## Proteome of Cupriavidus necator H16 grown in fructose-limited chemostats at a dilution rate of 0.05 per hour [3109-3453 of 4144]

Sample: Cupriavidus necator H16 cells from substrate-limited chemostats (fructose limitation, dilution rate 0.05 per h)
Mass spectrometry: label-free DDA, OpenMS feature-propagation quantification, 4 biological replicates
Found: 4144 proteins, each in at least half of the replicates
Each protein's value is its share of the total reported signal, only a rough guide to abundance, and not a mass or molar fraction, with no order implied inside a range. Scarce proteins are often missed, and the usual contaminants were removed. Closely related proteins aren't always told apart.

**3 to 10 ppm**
Pyruvate dehydrogenase E1 component (aceE); Acetate kinase (ackA2); Cation/multidrug efflux system, mebrane-fusion component (acrA10); Cation/multidrug efflux system, mebrane-fusion component (acrA9); Cation/multidrug efflux pump (acrB3); Efflux pump membrane transporter (acrB4); Efflux pump membrane transporter (acrB6); Cation/multidrug efflux system outer membrane porin (acrC1); Bifunctional DNA-binding transcriptional regulator/O6-methylguanine-DNA methyltransferase Ada (ada); Acetylornithine deacetylase (argE2); 3-dehydroquinate dehydratase (aroQ1); 3-dehydroquinate dehydratase (aroQ2); Peroxiredoxin (bcp); Benzoate operon transcriptional regulator,LysR-family (benM); Putative BfpG-like protein (bfpG); 2-Oxoisovalerate dehydrogenase E1 component,beta subunit (bkdA2); 4-hydroxy-2-oxovalerate aldolase 3 (bpHI); Cytochrome c, mono-or diheme variant (cccA); HTH-type transcriptional regulator CfxR (cfxR); Citrate lyase beta subunit (citE3); NAD-dependent protein deacylase (cobB); Cobalamin biosynthesis protein CobD (cobD); Cobalt chelatase (cobT2).
Sensor protein (copS); Polyamine export protein (corB); CpaF family protein (cpaF1); Cytochrome c oxidase assembly protein CtaG (ctaG); Ubiquinol oxidase subunit 2 (cyoA3); D-amino acid dehydrogenase (dadA1); 4-hydroxy-tetrahydrodipicolinate synthase (dapA3); Long-chain fatty acid--CoA ligase (fadD1); FdhF/YdeP family oxidoreductase (fdhA2); Formate dehydrogenase subunit gamma (fdsG); Ferrous iron transport protein B (feoB); Outer membrane fimbrial usher porin, FUP family (fimD); Negative regulator of flagellin synthesis (flgM); Flagellar M-ring protein (fliF); Cell division protein FtsQ (ftsQ); Alpha-1,4 glucan phosphorylase (glgP); Bifunctional uridylyltransferase/uridylyl-removing enzyme (glnD); C4-dicarboxylate transport sensor protein DctB (gltS1); Glutamyl-Q tRNA(Asp) synthetase (gltX2); Type II secretion system protein K (gspK); General secretion pathway protein M (gspM); Restriction endonuclease subunit S (H16_A0005); Wadjet protein JetD C-terminal domain-containing protein (H16_A0017).
Chromosome segregation ATPase (H16_A0018); Predicted pyrophosphatase (H16_A0050); Uncharacterized protein (H16_A0078); Response regulator transcription factor (H16_A0081); FOG: TPR repeat, SEL1 subfamily (H16_A0088); Lipoprotein membrane protein (H16_A0110); IclR family transcriptional regulator (H16_A0145); Response regulator (H16_A0154); Transcriptional regulator, XRE-family (H16_A0222); ABC transporter ATP-binding protein (H16_A0290); Thioredoxin (H16_A0307); ABC transporter ATP-binding protein/permease (H16_A0443); ABC transporter ATP-binding protein (H16_A0468); Class II glutamine amidotransferase (H16_A0476); Putative carboxymuconolactone decarboxylase (H16_A0535); MFS transporter (H16_A0540); Zinc-finger domain-containing protein (H16_A0560); histidine kinase (H16_A0587); Chalcone isomerase domain-containing protein (H16_A0593); SAM-dependent methyltransferase (H16_A0600); Alcohol dehydrogenase (H16_A0618); DUF3274 domain-containing protein (H16_A0657); Transcriptional regulator, AsnC-family (H16_A0687).
Radical SAM protein (H16_A0819); Saccharopine dehydrogenase (H16_A0838); Alcohol dehydrogenase, class IV (H16_A0861); Glycosyltransferase involved in cell wall biogenesis (H16_A0902); ABC-type transporter, periplasmic component: QATfamily (H16_A0941); Fatty acid desaturase (H16_A1012); UDP-2,3-diacylglucosamine diphosphatase (H16_A1029); Membrane spanning protein, RDD family (H16_A1031); DUF1178 family protein (H16_A1066); Lipoprotein transmembrane (H16_A1108); LysR family transcriptional regulator (H16_A1111); Phospholipase A1 (H16_A1139); AMP-binding protein (H16_A1197); Transcriptional regulator, TetR/AcrR-family (H16_A1227); D-Galactarate dehydratase (H16_A1258); SDR family oxidoreductase (H16_A1267); ATP-dependent transcriptional regulator containing adenylate cyclase related domains (H16_A1278); Probable extra-cytoplasmic solute receptor (H16_A1293); Uncharacterized protein (H16_A1359); Transcriptional regulator, MarR-family (H16_A1367); PepSY domain-containing protein (H16_A1449); Aminotransferase (H16_A1494); ABC-type transporter, permease component (H16_A1522).
Polysaccharide deacetylase (H16_A1545); Pyridine nucleotide-disulfide oxidoreductase (H16_A1630); LysR family transcriptional regulator (H16_A1634); Ohr family peroxiredoxin (H16_A1665); Acyl-CoA synthetase (AMP-forming)/AMP-acid ligase II (H16_A1700); Peptidase S8 (H16_A1706); Cyclic nucleotide-binding domain-containing protein (H16_A1779); DsbA family protein (H16_A1784); Organic hydroperoxide resistance protein (H16_A1791); AraC family transcriptional regulator (H16_A1803); histidine kinase (H16_A1819); KfrA protein (H16_A1831); Uncharacterized protein (H16_A1843); ThiF family adenylyltransferase (H16_A1870); GNAT family N-acetyltransferase (H16_A1872); Probable extra-cytoplasmic solute receptor (H16_A1890); Extra-cytoplasmic solute receptor (H16_A1928); Uncharacterized protein (H16_A1947); MSMEG_0572 family nitrogen starvation response protein (H16_A1957); Nitroreductase domain-containing protein (H16_A2000); Transmembrane protein (H16_A2029); Cell division protein ZipA (H16_A2061); 4-coumarate--CoA ligase (H16_A2076).
ABC-type transporter, duplicated ATPase domains:CUT2 family (H16_A2085); MurR/RpiR family transcriptional regulator (H16_A2103); DHA2 family efflux MFS transporter permease subunit (H16_A2120); Enoyl-CoA hydratase/carnithine racemase (H16_A2138); Ribbon-helix-helix protein RHH domain-containing protein (H16_A2202); Hydroxyacylglutathione hydrolase (H16_A2209); Helix-turn-helix domain-containing protein (H16_A2212); (S)-2-haloacid dehalogenase (H16_A2218); TetR/AcrR family transcriptional regulator (H16_A2259); histidine kinase (H16_A2380); CoA transferase (H16_A2423); Porin (H16_A2425); L-ornithine N(alpha)-acyltransferase (H16_A2435); Acyl-CoA thioesterase (H16_A2456); LysR family transcriptional regulator (H16_A2472); Uncharacterized protein (H16_A2490); DNA-deoxyinosine glycosylase (H16_A2653); VOC family protein (H16_A2656); Sulfatase-modifying factor enzyme-like domain-containing protein (H16_A2693); NAD(P)/FAD-dependent oxidoreductase (H16_A2729); Hypothetical membrane associated protein (H16_A2743); DUF1439 domain-containing protein (H16_A2872); Hypothetical membrane associated protein (H16_A2933).
DUF3305 domain-containing protein (H16_A2942); ABC transporter substrate-binding protein (H16_A2949); Outer membrane protein (H16_A2956); Class II Aldolase and Adducin N-terminal domain (H16_A3194); Transcriptional regulator, LysR-family (H16_A3204); Uncharacterized protein (H16_A3220); Lytic transglycosylase (H16_A3245); DUF2891 domain-containing protein (H16_A3300); ABC-type transporter, ATPase component: PAAT family (H16_A3308); LysR family transcriptional regulator (H16_A3352); Uncharacterized protein (H16_A3361); Dehydratase (H16_A3374); Probable extra-cytoplasmic solute receptor (H16_A3375); Hypothetical membrane associated protein (H16_A3384); ArsR family transcriptional regulator (H16_A3573); Transcriptional regulator, LysR-family (H16_A3651); ABC transporter ATP-binding protein (H16_A3662); TetR/AcrR family transcriptional regulator (H16_A3672); Lrp/AsnC family transcriptional regulator (H16_A3677); Putative component of transporter, tripartite tricarboxylate transport (TTT) family (H16_A3720); AtuA-like ferredoxin-fold domain-containing protein (H16_B0065); Zinc ribbon domain-containing protein (H16_B0071); Iron-sulfur cluster-binding protein (H16_B0091).
Uncharacterized protein (H16_B0149); MarR family transcriptional regulator (H16_B0172); Hemagglutinin (H16_B0179); Fimbriae associated protein (H16_B0181); Probable extra-cytoplasmic solute receptor (H16_B0206); LysR family transcriptional regulator (H16_B0214); Probable extra-cytoplasmic solute receptor (H16_B0284); Uncharacterized protein (H16_B0328); Probable extra-cytoplasmic solute receptor (H16_B0349); Acyl-CoA dehydrogenase (H16_B0360); CoA transferase (H16_B0390); Acyl-CoA synthetase (H16_B0404); Acyl dehydratase (H16_B0415); ABC transporter substrate-binding protein (H16_B0455); Probable extra-cytoplasmic solute receptor (H16_B0482); Probable extra-cytoplasmic solute receptor (H16_B0486); ABC transporter substrate-binding protein (H16_B0499); Conserved protein with BNR repeats (H16_B0510); Amidase (H16_B0529); CsbD family protein (H16_B0585); histidine kinase (H16_B0586); Amidohydrolase (H16_B0605); CoA transferase (H16_B0616).
Ferredoxin--NADP reductase (H16_B0643); Nuclear transport factor 2 family protein (H16_B0645); CoA transferase (H16_B0682); Probable extra-cytoplasmic solute receptor (H16_B0705); CoA transferase (H16_B0707); Cupin domain-containing protein (H16_B0732); Acetolactate synthase large subunit (H16_B0735); Probable extra-cytoplasmic solute receptor (H16_B0742); Acyl-CoA dehydrogenase (H16_B0751); Flavin-nucleotide-binding protein (H16_B0765); ABC transporter substrate-binding protein (H16_B0808); Hydrolase or acyltransferase (Alpha/beta hydrolase superfamily) (H16_B0812); Transcriptional regulator, LuxR-family (H16_B0821); Enoyl-CoA hydratase (H16_B0848); Type VI secretion system tip protein VgrG (H16_B0853); Oxidase (H16_B0860); Transcriptional regulator, LacI-family (H16_B0864); Putative aliphatic sulfonates-binding protein (H16_B0887); Transporter of the major facilitator superfamily(MFS) (H16_B0899); CoA transferase (H16_B0974); Uncharacterized protein (H16_B0979); GntR family transcriptional regulator (H16_B0989); Taurine dioxygenase (H16_B1004).
NADPH:quinone reductase or related Zn-dependent oxidoreductase (H16_B1031); Probable extra-cytoplasmic solute receptor (H16_B1040); C-type cytochrome (H16_B1048); Nucleotidyltransferase/DNA polymerase involved in DNA repair (H16_B1061); Virulence sensor protein BvgS (H16_B1085); Hpt domain-containing protein (H16_B1087); Glutathione peroxidase (H16_B1097); ABC transporter ATP-binding protein (H16_B1125); Crp/Fnr family transcriptional regulator (H16_B1187); Glycerol-3-phosphate responsive antiterminator (H16_B1196); Type II toxin-antitoxin system VapC family toxin (H16_B1204); CBS domain protein (H16_B1216); Acyl-CoA hydrolase (H16_B1236); Methyl-accepting chemotaxis protein (H16_B1252); TetR/AcrR family transcriptional regulator (H16_B1256); HlyD family secretion protein (H16_B1273); Acyl-CoA synthetase (AMP-forming)/AMP-acid ligase II (H16_B1335); Acyl-CoA dehydrogenase (H16_B1367); Acyl-CoA synthetase (AMP-forming)/AMP-acid ligase II (H16_B1373); Alcohol dehydrogenase, class IV (H16_B1417); Uncharacterized protein (H16_B1423); Enoyl-CoA hydratase/carnithine racemase (H16_B1439); Alpha/beta hydrolase (H16_B1447).
MFS transporter (H16_B1460); Fusaric acid resistance efflux transporter,membrane fusion protein (H16_B1465); ABC transporter substrate-binding protein (H16_B1527); diguanylate cyclase (H16_B1591); Amino acid ABC transporter permease (H16_B1635); Histone-like nucleoid-structuring protein (H16_B1649); TetR/AcrR family transcriptional regulator (H16_B1673); ABC-type transporter, ATPase and permease components: Pep3E family (H16_B1682); Enoyl-CoA hydratase (H16_B1741); Benzoyl-CoA oxygenase component A (H16_B1744); CoA transferase (H16_B1749); ATP-grasp domain-containing protein (H16_B1757); Transcriptional regulator, MarR-family (H16_B1774); Alpha/beta hydrolase (H16_B1777); Transcriptional regulator (H16_B1787); Short chain dehydrogenase (H16_B1798); Catechol 1,2-dioxygenase (H16_B1799); Probable extra-cytoplasmic solute receptor (H16_B1814); ABC-type transporter, periplasmic component (H16_B1837); Transcriptional regulator, AraC-family (H16_B1895); Transcriptional regulator, LysR-family (H16_B1900); Benzoate-CoA ligase family protein (H16_B1918); Virulence sensor protein BvgS (H16_B1971).
LysR family transcriptional regulator (H16_B1981); Probable extra-cytoplasmic solute receptor (H16_B1999); Aldolase (H16_B2000); Glycine zipper domain-containing protein (H16_B2026); MATE family efflux transporter (H16_B2055); Transposase or inactivated derivative (H16_B2105); D-aminoacylase (H16_B2124); histidine kinase (H16_B2128); Hopanoid biosynthesis associated protein HpnK (H16_B2173); Uncharacterized protein (H16_B2251); Methyl-accepting chemotaxis protein (H16_B2295); Response regulator-like protein containing sigma54 activator and Fis-type DNA-binding domains (H16_B2349); SDR family NAD(P)-dependent oxidoreductase (H16_B2351); Predicted periplasmic or secreted lipoprotein (H16_B2356); CENP-V/GFA domain-containing protein (H16_B2377); CoA transferase (H16_B2438); CoA transferase (H16_B2493); Uncharacterized protein (H16_B2542); 3-(3-hydroxy-phenyl) propionate hydroxylase (H16_B2557); 4-hydroxybenzoyl-CoA reductase (hcrG); Glutamyl-tRNA reductase (hemA); Ferrochelatase (hemH); Heme biosynthesis protein HemY (hemY).
ABC-type transporter, ATPase component: PAAT family (hisP); N-formylglutamate amidohydrolase (hutG4); Carbamoyltransferase HypF2 (hypF2); Carbamoyltransferase HypF (hypF3); Potassium-transporting ATPase potassium-binding subunit (kdpA); histidine kinase (kdpD2); L-Amino-acid oxidase (lao1); Outer-membrane lipoprotein LolB (lolB); LPS-assembly lipoprotein LptE (lptE); 4-alpha-glucanotransferase (malQ); Monoamine oxidase (Flavin containing) (maoB); 4-methylmuconolactone methylisomerase (mmlI); ABC-type transporter, ATPase component: MolT family (modC); Transcriptional regulator MraZ (mraZ); Mechanosensitive ion channel family protein (mscS4); Probable lipid II flippase MurJ (murJ); Nitrite reductase small subunit NirD (nasE); siroheme decarboxylase (nirD); C-type cytochrome (nirN); BON domain-containing protein (osmY3); Oxalyl-CoA decarboxylase (oxc); maleylacetate reductase (pcpE); Integrase (PHG040).
ATP-binding protein (PHG103); Putative kinase (PHG107); Integrase (PHG134); Uncharacterized protein (PHG161); Fumarate hydratase (PHG177); Putative phage-type integrase (PHG189); Uncharacterized protein (PHG192); Uncharacterized protein (PHG204); Enoyl-[acyl-carrier-protein] reductase [NADH] (PHG261); Uncharacterized protein (PHG292); Polymer-forming cytoskeletal protein (PHG297); PRTRC system protein E (PHG311); Type IV pilus biogenesis protein PilP (PHG350); Metallophosphatase (phoD); 1-Acylglycerol-3-phosphate O-acyltransferase (plsC1); 1-Acylglycerol-3-phosphate O-acyltransferase (plsC2); Nicotinamidase (pncA); MCE family protein (pqiB); Propionate catabolism activator (prpR); Phosphoribosyl transferase (prsT); Phosphate acetyltransferase (pta2); 6-carboxy-5,6,7,8-tetrahydropterin synthase (ptpS); Type II secretory pathway, pseudopilin PulG (pulG).
Putative quinoline 2-oxidoreductase, large subunit (qorL1); ATP-dependent DNA helicase (rad3); DNA recombination protein RmuC (rmuC); Ribonuclease P protein component (rnpA); Probable transcriptional regulator SauR (sauR); Protein translocase subunit SecY (secY); ABC transporter permease subunit (ssuC2); FAD-dependent tricarballylate dehydrogenase TcuA (tcuA); Putative TniB-like transposition protein (tniB); Conjugal transfer protein TraG (traG); Putative channel-forming protein (trbI); Malto-oligosyltrehalose synthase (treY); NAD(P)/FAD-dependent oxidoreductase (trkA1); tRNA (guanine-N(7)-)-methyltransferase (trmB); tRNA pseudouridine synthase A (truA); Outer membrane protein, OmpA/MotB-family (tssL); Urease subunit gamma (ureA); Urease accessory protein UreF (ureF); ABC-type transporter, permease component (urtB); DNA 3'-5' helicase (uvrD); Exopolysaccharide biosynthesis polyprenyl glycosylphosphotransferase (wcaJ); Exodeoxyribonuclease 7 large subunit (xseA); Exodeoxyribonuclease 7 small subunit (xseB).